# Drosophila melanogaster Cln3 – Battenin

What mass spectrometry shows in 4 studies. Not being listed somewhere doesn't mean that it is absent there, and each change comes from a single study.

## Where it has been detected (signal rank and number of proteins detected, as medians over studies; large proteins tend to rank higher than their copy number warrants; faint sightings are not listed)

- larva | rank 1800 of 5000 (1 study)
- prepupa | rank 4600 of 6900 (1 study)

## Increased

- fat body of third instar Drosophila melanogaster larvae; POLγ exonuclease-deficient mtDNA mutator vs tamas wild-type control: 7.2× (n=4)

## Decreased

- dissected guts of adult male Drosophila melanogaster; P. entomophila infection (16 h) vs uninfected: 2.1× (n=5)
- dissected guts of adult female Drosophila melanogaster; P. entomophila infection (16 h) vs uninfected: 1.6× (n=5)
- indirect flight muscles of adult Drosophila melanogaster; salm knockdown vs wild type: 11× (n=2)